## Urinary metabolites of wild-type mice mono-colonized with Clostridium sporogenes

Germ-free mice with normal medium-chain acyl-CoA dehydrogenase (MCAD) were colonized with Clostridium sporogenes alone, and their urine was collected one week later. This anaerobic gut bacterium reduces phenylalanine, tyrosine and tryptophan to arylpropionic acids, which the host can absorb and modify further. Urine was profiled by untargeted reversed-phase LC-QTOF mass spectrometry.

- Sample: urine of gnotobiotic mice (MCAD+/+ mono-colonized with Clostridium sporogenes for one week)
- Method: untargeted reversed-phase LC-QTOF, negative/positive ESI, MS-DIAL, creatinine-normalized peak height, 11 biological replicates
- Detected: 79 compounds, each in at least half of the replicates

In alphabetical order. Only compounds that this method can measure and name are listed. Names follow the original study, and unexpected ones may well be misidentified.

- 1-Methyladenosine
- 2-Methylbutyrylglycine — seen in 9 of 11
- 2-Methylhippuric acid
- 2-Oxoisovaleric acid — seen in 9 of 11
- 3-(4-Hydroxyphenyl)propionic acid
- 3-(4-Hydroxyphenyl)pyruvic acid
- 3-Methylhistamine — seen in 10 of 11
- 3-Methylhistidine — seen in 10 of 11
- 3-Phenyllactic acid — seen in 7 of 11
- 3-Ureidopropionic acid
- 4-Guanidinobutanoic acid
- 4-Hydroxybenzoic acid
- 4-Hydroxyhippuric acid
- 4-Hydroxyphenylpropionylglycine
- 4-Methyl-2-oxovaleric acid
- 5-Aminovaleric acid
- Adenosine — seen in 10 of 11
- Allantoin
- Arabitol
- Asparagine
- Azelaic acid
- Butyrylglycine
- Butyrylglycine or Isobutyrylglycine — seen in 10 of 11
- Capryloylglycine — seen in 6 of 11
- CAR 2:0
- Carnitine — seen in 10 of 11
- Cinnamoylglycine
- Creatine
- Cystathionine — seen in 7 of 11
- Dihydrouracil — seen in 9 of 11
- Erucic acid
- Ferulic acid — seen in 6 of 11
- Galactonic acid — seen in 9 of 11
- Galacturonic acid
- Glucose
- Glutamine
- Guanidoacetic acid
- Hexanoylglycine
- Hippuric acid
- Homoarginine — seen in 9 of 11
- Homovanillic acid
- Indole-3-lactic acid — seen in 9 of 11
- Isethionic acid
- Isocaproylglycine — seen in 10 of 11
- Isoleucine
- Isovalerylglycine
- Kynurenic acid
- Leucine
- Methionine
- N-(2-Furoyl)glycine
- N-(3-Indolylacetyl)alanine
- N-(3-Phenylpropionyl)glycine
- N-Acetylglutamic acid
- N-Acetylleucine — seen in 9 of 11
- N-Acetyllysine — seen in 6 of 11
- N-Acetylserine
- N-Acetyltryptophan
- N-Acetyltyrosine
- Nicotinamide
- Orotic acid — seen in 7 of 11
- p-Coumaric acid — seen in 6 of 11
- Pantothenic acid
- Phenylacetylglycine
- Phenylalanine
- Phenylpyruvic acid
- Pipecolic acid
- Pseudouridine
- Pyroglutamic acid — seen in 10 of 11
- Ribose — seen in 7 of 11
- Serine — seen in 6 of 11
- Sorbitol
- Taurine
- Threonine
- Tiglylglycine — seen in 10 of 11
- Trigonelline
- Trimethylamine N-oxide
- Trimethyllysine
- Tyrosine
- Valine — seen in 10 of 11

Several compounds from bacterial aromatic amino acid metabolism and their host-modified forms appear: hippuric acid, 4-hydroxyhippuric acid, 3-(4-hydroxyphenyl)propionic acid, phenylpropionylglycine, 3-phenyllactic acid and indole-3-lactic acid. Trimethylamine N-oxide, the host-oxidized form of microbially produced trimethylamine, is also detected.